**Dohh Deoxyhypusine hydroxylase, Mus musculus [Q99LN9]**

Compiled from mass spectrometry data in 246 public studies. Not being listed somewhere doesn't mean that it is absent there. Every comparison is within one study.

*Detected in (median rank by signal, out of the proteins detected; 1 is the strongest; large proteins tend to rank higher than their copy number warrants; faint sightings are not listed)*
  mammary tumor cells [rank 970 of 2700 (1 study)]
  Renca cells [rank 620 of 920 (1 study)]
  spermatogonia [rank 1600 of 5900 (2 studies, 1200 to 2100)]
  mini-oocytes [rank 1700 of 6000 (1 study)]
  spermatocytes [rank 1800 of 7000 (1 study)]
  hematopoietic progenitor cells [rank 1900 of 6600 (1 study)]
  NSC-34 cells [rank 1800 of 6300 (1 study)]
  iKras PDAC cells [rank 1700 of 5100 (1 study)]
  blastocyst [rank 1600 of 4400 (3 studies, 1500 to 2200)]
  renal proximal tubule cells [rank 1100 of 2000 (1 study)]
  MPC3 cells [rank 1200 of 2500 (1 study)]
  Neuro-2a cells [rank 2100 of 6900 (3 studies, 1700 to 2500)]
  lens fiber cells [rank 1200 of 2300 (1 study)]
  neuroblastoma tumor [rank 2300 of 8200 (2 studies, 1600 to 3000)]
  immortalized bone marrow-derived macrophages [rank 1900 of 5100 (3 studies, 1200 to 2900)]
  NCU10K cells [rank 1600 of 3600 (1 study)]
  hepatoma cells [rank 2500 of 8600 (1 study)]
  Pfa1 cells [rank 1700 of 4100 (1 study)]
  Hepa 1-6 cells [rank 2100 of 6100 (2 studies, 1900 to 2400)]
  CD8+ T cells [rank 2200 of 6600 (11 studies, middle half 1600 to 3100)]
  skeletal muscle [rank 1900 of 4600 (5 studies, 690 to 3200)]
  Ba/F3 cells [rank 2000 of 5300 (2 studies, 1900 to 2100)]
  pericytes [rank 2000 of 5000 (1 study)]
  paw skin [rank 2400 of 6900 (2 studies, 1600 to 3200)]
  pancreatic cancer cells [rank 2500 of 7100 (1 study)]
  BV-2 cells [rank 2300 of 6200 (3 studies, 1400 to 2400)]
  T cells [rank 2600 of 7400 (1 study)]
  gonadal adipose tissue [rank 2400 of 6400 (1 study)]
  embryo [rank 2300 of 5700 (1 study)]
  embryonic fibroblasts [rank 2300 of 5500 (19 studies, middle half 1700 to 2600)]
  Th2 cells [rank 2600 of 7200 (1 study)]
  pancreatic cancer organoids [rank 2200 of 5100 (1 study)]
  small cell lung cancer cells [rank 2300 of 5700 (1 study)]
  cytotoxic T cells [rank 2500 of 6600 (5 studies, 1900 to 3700)]
  round spermatids [rank 2400 of 6100 (2 studies, 2300 to 2500)]
  primary myoblasts [rank 2200 of 5000 (2 studies, 2100 to 2300)]
  immortalized macrophages [rank 2200 of 4900 (1 study)]
  C2C12 myotubes [rank 1600 of 2400 (1 study)]
  MutuDC cells [rank 2600 of 6400 (1 study)]
  gastrocnemius muscle [rank 2100 of 4300 (2 studies, 1400 to 2800)]
  CLU177 cells [rank 2100 of 4100 (1 study)]
  pre-B cells [rank 1800 of 3100 (1 study)]
  3T3-L1 adipocytes [rank 1800 of 3000 (1 study)]
  full-grown oocytes [rank 2100 of 4200 (1 study)]
  embryonic stem cells [rank 2400 of 5200 (21 studies, middle half 2100 to 2600)]
  lung adenocarcinoma cells [rank 2400 of 5500 (1 study)]
  activated CD4+ T cells [rank 2200 of 4400 (1 study)]
  Hoxb8 progenitor cells [rank 2300 of 4800 (1 study)]
  skin fibroblasts [rank 2500 of 5400 (1 study)]
  BMA3.1A7 cells [rank 2500 of 5500 (1 study)]
  RAW264.7 cells [rank 2500 of 5300 (3 studies, 2400 to 3600)]
  colon [rank 3200 of 8700 (2 studies, 2200 to 4100)]
  lung fibroblasts [rank 2900 of 7100 (1 study)]
  blood progenitor cells [rank 3200 of 8300 (1 study)]
  T-cell blasts [rank 2300 of 4100 (1 study)]
  spinal cord stem cell cultures [rank 3200 of 7700 (1 study)]
  IMG microglial cells [rank 3200 of 7700 (2 studies, 2400 to 3900)]
  NIH-3T3 cells [rank 2500 of 4900 (5 studies, 1500 to 3300)]
  AML12 cells [rank 2300 of 4100 (3 studies, 1800 to 3300)]
  LM3 cells [rank 2800 of 5800 (1 study)]
  gastruloids [rank 2600 of 5000 (1 study)]
  γδT17 cells [rank 2900 of 6100 (1 study)]
  head [rank 2800 of 5800 (1 study)]
  MIN6 cells [rank 3400 of 8300 (1 study)]
  Th17 cells [rank 3000 of 6000 (1 study)]
  ML-1 cells [rank 3200 of 7000 (1 study)]
  soleus muscle [rank 2600 of 4700 (2 studies, 2500 to 2800)]
  mIMCD3 cells [rank 2900 of 5500 (1 study)]
  cortex [rank 3200 of 6700 (1 study)]
  diaphragm [rank 3000 of 6100 (1 study)]
  B16-F10 cells [rank 3300 of 7400 (1 study)]
  fibroblasts [rank 3100 of 6400 (2 studies, 2300 to 3900)]
  hepatocytes [rank 3000 of 5800 (2 studies, 1500 to 4500)]
  heart [rank 2700 of 4900 (11 studies, middle half 2400 to 3200)]
  ovary [rank 3500 of 7900 (1 study)]
  somites [rank 3400 of 7500 (1 study)]
  bone marrow [rank 3500 of 7600 (2 studies, 3200 to 3700)]
  cortical neurons [rank 3700 of 8600 (1 study)]
  GT1-7 cells [rank 2400 of 3700 (1 study)]
  intestine [rank 3500 of 7600 (3 studies, 2600 to 3900)]
  activated splenocytes [rank 2900 of 5000 (1 study)]
  AML cells [rank 3100 of 5600 (1 study)]
  small intestine [rank 3000 of 5200 (1 study)]
  calvarial osteoblasts [rank 2900 of 4800 (1 study)]
  testis [rank 3700 of 7800 (4 studies, 3000 to 5800)]
  activated B cells [rank 3700 of 7800 (2 studies, 3000 to 4400)]
  anterior presomitic mesoderm [rank 3700 of 7500 (1 study)]
  heart left ventricle [rank 2800 of 4200 (1 study)]
  E0771 cells [rank 3300 of 6000 (1 study)]
  glomerulus [rank 3400 of 6300 (1 study)]
  spleen [rank 3800 of 7900 (6 studies, 2800 to 5000)]
  podocytes [rank 3700 of 7400 (1 study)]
  femur [rank 3400 of 6200 (1 study)]
  neural stem cells [rank 3400 of 6000 (2 studies, 1800 to 5100)]
  retina [rank 3300 of 5800 (1 study)]
  lung [rank 3600 of 6300 (3 studies, 3100 to 4800)]
  bEnd.3 cells [rank 3300 of 5300 (2 studies, 2700 to 3900)]
  visceral adipose tissue [rank 4300 of 8700 (1 study)]
  pancreas [rank 3900 of 7400 (2 studies, 2900 to 5000)]
  left ventricle [rank 3200 of 5000 (2 studies, 2800 to 3700)]
  large intestine [rank 3900 of 7300 (1 study)]
  liver [rank 3800 of 6400 (21 studies, middle half 2900 to 4600)]
  CD4+ T cells [rank 3800 of 6600 (4 studies, 2900 to 4800)]
  pelvis [rank 3700 of 6100 (1 study)]
  brown adipose tissue [rank 3900 of 6600 (2 studies, 3300 to 4500)]
  subcutaneous adipose tissue [rank 4400 of 8700 (1 study)]
  stomach [rank 4100 of 7400 (2 studies, 3600 to 4600)]
  posterior presomitic mesoderm [rank 4100 of 7400 (1 study)]
  retinal progenitor cells [rank 3300 of 4700 (1 study)]
  hippocampal neurons [rank 4100 of 7300 (2 studies, 3900 to 4300)]
  forearm bone [rank 3800 of 6400 (1 study)]
  peritoneal macrophages [rank 4000 of 6800 (1 study)]
  subcutaneous white adipose tissue [rank 4100 of 7100 (2 studies, 2600 to 5600)]
  N9 microglia [rank 3900 of 6300 (1 study)]
  CGR8 cells [rank 3800 of 6000 (1 study)]
  mast cells [rank 4000 of 6600 (1 study)]
  J774A.1 cells [rank 3800 of 5900 (1 study)]
  cerebral cortex [rank 4100 of 6500 (2 studies, 4000 to 4100)]
  bone marrow-derived macrophages [rank 4000 of 6300 (5 studies, 3200 to 4500)]
  adipose tissue [rank 4200 of 6500 (1 study)]
  hippocampus [rank 4600 of 7700 (3 studies, 3300 to 5400)]
  pluripotent stem cells [rank 4400 of 7000 (1 study)]
  bone marrow inflammatory monocytes [rank 4500 of 6700 (1 study)]
  kidney [rank 4700 of 7400 (4 studies, 2800 to 6000)]
  pancreatic islets [rank 4700 of 7000 (2 studies, 3700 to 5700)]
  muscle stem cells [rank 4700 of 6900 (1 study)]
  lymph node T cells [rank 4900 of 7000 (1 study)]
  glomeruli [rank 5900 of 9700 (1 study)]
  brain [rank 5500 of 8400 (4 studies, 4000 to 6900)]
  primary neurons [rank 5900 of 9200 (1 study)]
  thymus [rank 5600 of 8000 (1 study)]

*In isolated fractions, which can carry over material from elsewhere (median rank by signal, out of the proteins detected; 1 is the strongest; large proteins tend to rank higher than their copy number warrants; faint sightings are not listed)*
  bone marrow, cytoplasm [rank 1800 of 8000 (1 study)]

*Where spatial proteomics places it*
  cytosol [E14TG2a cells]

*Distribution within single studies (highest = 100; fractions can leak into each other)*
  BV-2 cells 100, cultured microglia 2
  heart 100, skeletal muscle 88, gonadal adipose tissue 70, liver 69, down to lung 22
  paw skin 100, dorsal root ganglion 14, sciatic nerve 14
  fractions of neural stem cells: cytosol 100, whole 47, nucleus 13
  fractions of 4T1 cells: motile vesicles 100, blebbisomes 63, small extracellular vesicles 46, large extracellular vesicles 38, down to 2800 g pellet 30

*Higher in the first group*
  LPS + IL-4 stimulation vs naive, in primary B cells from mouse lymph nodes, activated in culture: 5.7× (n=3)
  activated vs naive, in primary B cells from mouse lymph nodes: 17× (n=3)
  LPS and IL-4 (24 h) vs naive, in CD19+ B cells sorted from lymph nodes of adult C57BL/6 mice: 6.8× (n=3)
  anti-CD40 (40 h) vs naive, in B cells purified from lymph nodes of adult C57BL/6 mice: 4.1× (n=3)
  anti-CD40 + IL-4 (40 h) vs naive, in B cells purified from lymph nodes of adult C57BL/6 mice: 19× (n=3)
  anti-IgM (40 h) vs naive, in B cells purified from lymph nodes of adult C57BL/6 mice: 21× (n=3)
  anti-IgM + anti-CD40 (40 h) vs naive, in B cells purified from lymph nodes of adult C57BL/6 mice: 29× (n=3); this study has 2 more such comparisons
  blastocyst vs full-grown oocyte, in blastocysts from C57BL/6J female x PWK/PhJ male mice, cultured in vitro from 8-cell embryos vs full-grown oocytes of C57BL/6J female mice: quantified only in Blastocyst (n=2)
  leukemia with heterozygous mutant IL7R vs control pro/pre-B cells, in sorted CD45-intermediate B220-intermediate IgM-negative pro- and pre-B cell precursors from bone marrow of mice: 1.5× (n=3)
  CD3/CD28 activation for 24 h vs non-stimulated, empty vector, in primary CD4+ T cells from mice transduced with an empty vector: 1.8× (n=4)
  CD3/CD28 activation for 48 h vs non-stimulated, empty vector, in primary CD4+ T cells from mice transduced with an empty vector: 2× (n=4)
  CD3/CD28 stimulation for 48 h vs not stimulated, Foxk1 knockout, in CD8+ T cells from wild-type mice: 2.9× (n=4)
  24 h of epiblast-like cell induction vs untreated, in mouse embryonic stem cells (E14TG2a) differentiated towards epiblast-like cells: 2× (n=4)
  48 h of epiblast-like cell induction vs untreated, in mouse embryonic stem cells (E14TG2a) differentiated towards epiblast-like cells: 2.3× (n=4)
  serum/LIF steady state vs 2iL ground state, in mouse E14Tg2a embryonic stem cells: 1.9× (n=3)
  epiblast-like stem cells (72 h) vs 2iL ground state, in mouse E14Tg2a embryonic stem cells: 2.3× (n=3)
  2iL to serum/LIF for 1 day vs 2iL, in mouse E14Tg2a embryonic stem cells: 2.1× (n=3)
  2iL to serum/LIF for 3 days vs 2iL, in mouse E14Tg2a embryonic stem cells: 1.9× (n=3)
  epiblast-like cells (48 h differentiation) vs naive embryonic stem cells, both wild type, in epiblast-like cells differentiated for 48 h from mouse J1 embryonic stem cells vs naive mouse J1 embryonic stem cells cultured in 2i/LIF: 1.7× (n=3)
  48 h vs 0 h, in mouse embryonic stem cell-derived gastruloids: 2.8× (n=3)
  72 h vs 0 h, in mouse embryonic stem cell-derived gastruloids: 2.1× (n=3)
  hypoxia (10% O2) 24 h vs normoxia, in mouse HL-1 cardiomyocyte cells: 2.6× (n=3)
  LPS (6 h) vs untreated, in immortalized mouse macrophages (wild type): 1.6× (n=3)
  LPS (6 h) vs untreated, in MARCKS knockout cells, in immortalized mouse macrophages with CRISPR MARCKS knockout: 1.7× (n=3)
  LPS (24 h) vs untreated, in MARCKS knockout cells, in immortalized mouse macrophages with CRISPR MARCKS knockout: 1.7× (n=3)
  Foxn1 overexpression vs GFP control, both in normoxia, in cultured mouse keratinocytes co-cultured with dermal fibroblasts: 1.9×
  Foxn1 overexpression vs GFP control, both in hypoxia, in cultured mouse keratinocytes co-cultured with dermal fibroblasts: 2.2×
  ischemia-reperfusion injury vs sham, both on control diet, in kidney of male mice: 1.8× (n=3)
  ethanol vs untreated, in Bbs4 knockout cells, in mouse kidney medullary (KM) cells: 2.2× (n=3)
  postnatal day 30 vs postnatal day 1, wild type, in whole lenses of postnatal day 30 C57BL/6J mice vs whole lenses of postnatal day 1 C57BL/6J mice: 1.6× (n=3)
  liver-specific Lonp1 knockout vs wild type, in liver of mice: 2× (n=3)
  hepatocyte-specific Atg7 knockout vs control, in cytoplasmic fraction of livers from 3-month-old C57BL/6 mice: 2.1×
  hepatocyte Atg7 knockout with p62 S351A vs control, in cytoplasmic fraction of livers from 3-month-old C57BL/6 mice: 2.4×
  4F mini-oocytes (day 21) vs in vivo fully grown oocytes, in oocyte-like cells (mini-oocytes) induced in culture from mouse embryonic stem cells vs fully grown oocytes collected from ovaries of mice: 2× (n=3)
  8F mini-oocytes (day 21) vs in vivo fully grown oocytes, in oocyte-like cells (mini-oocytes) induced in culture from mouse embryonic stem cells vs fully grown oocytes collected from ovaries of mice: 1.9× (n=3)
  BB94 vs DMSO, in conditioned medium of cultured pancreatic cancer cells derived from KPCP mouse tumors: 1.5× (n=3)

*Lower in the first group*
  Myc knockout vs control, in splenic follicular B cells from mice, sorted and activated in culture with anti-IgM and IL-4 for 24 h: 1.8× (n=3)
  rapamycin vs no rapamycin, both with anti-IgM + anti-CD40 + IL-4, in primary B cells from mouse lymph nodes, activated in culture: 3.3× (n=3)
  MYCi361 vs untreated, both activated, in primary B cells from mouse lymph nodes: 2.1× (n=3)
  quizartinib (1.5 h) vs untreated, in mouse Ba/F3 cells expressing FLT3-ITD with the insertion in the juxtamembrane domain: 2.5× (n=4)
  quizartinib (24 h) vs untreated, in mouse Ba/F3 cells expressing FLT3-ITD with the insertion in the juxtamembrane domain: 3.8× (n=4)
  quizartinib (24 h) vs untreated, in mouse Ba/F3 cells expressing FLT3-ITD with the insertion in the tyrosine kinase domain: 2.4× (n=4)
  4 weeks vs 1 week of age, in brain of C57BL/6J mice: 2.2× (n=9)
  Igf2 GGCT motif deletion vs wild type, in C2C12 mouse myoblast cell lysates: 1.5×
  C. rodentium-attached vs non-attached cells, wild-type infection at 6 dpi, in EpCAM+ colonic epithelial cells sorted from distal colon of C57BL/6 mice: 2.1× (n=3)
  C. rodentium-attached vs non-attached cells, CRM12 infection at 6 dpi, in EpCAM+ colonic epithelial cells sorted from distal colon of C57BL/6 mice: 1.5× (n=3)
  hypoxia (2% O2, 7 days) vs normoxia (20% O2), in mouse E14 embryonic stem cells cultured without feeders: 1.9× (n=2)
  mTOR inhibitor (48 h) vs untreated, in mouse E14 embryonic stem cells: 2× (n=3)
  120 h vs 0 h, in mouse embryonic stem cell-derived gastruloids: 1.6× (n=3)
  cycloheximide vs control, in mouse NIH/3T3 fibroblasts: 1.7× (n=4)
  postnatal day 15 vs day 10, in oocytes isolated from mouse ovaries: 2.1× (n=6)
  24 h 2D culture of primary hepatocytes vs whole liver, in primary hepatocytes isolated from liver of adult male C57BL/6NTac mice and 2D-cultured vs liver of adult male C57BL/6NTac mice: 4.4× (n=8)
  zileuton vs vehicle gel, both with imiquimod, in back skin of adult mice: 1.6× (n=6)
  zygotene vs leptotene spermatocytes, in sorted male germ cells from mouse testis: 2× (n=3)
  4 weeks vs 1 week of age, in spleen of C57BL/6J mice: 1.9× (n=10)
  fluvastatin pre-treatment vs none, both LPS + IL-4 in normal medium, in splenic B cells from adult C57BL/6J mice: 3.5× (n=4)

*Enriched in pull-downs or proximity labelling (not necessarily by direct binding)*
  Anxa1-Cre APEX2 pull-down vs Cre-negative control, Lrrk2 G2019S vehicle, in streptavidin pull-downs of APEX2-biotinylated proteins from the striatum of adult mice with Anxa1-Cre-targeted dopamine axons: quantified only in G2019S vehicle (n=3)
  Anxa1-Cre APEX2 pull-down vs Cre-negative control, Lrrk2 G2019S vehicle, in streptavidin pull-downs of APEX2-biotinylated proteins from the substantia nigra pars compacta of adult mice with Anxa1-Cre-targeted dopamine neurons: quantified only in G2019S vehicle (n=3)

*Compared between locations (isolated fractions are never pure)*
  MoVes vs small EVs, in extracellular vesicles from mouse 4T1 breast cancer cells: 2.4× higher (n=3)
  MoVes vs large EVs, in extracellular vesicles from mouse 4T1 breast cancer cells: 2.3× higher (n=3)
  nucleus vs cytosol, in mouse neural stem cells: 8.1× lower (n=4)
  TIS vs parental cell lysate, in Mus musculus T-cell blasts: 4.6× lower (n=3)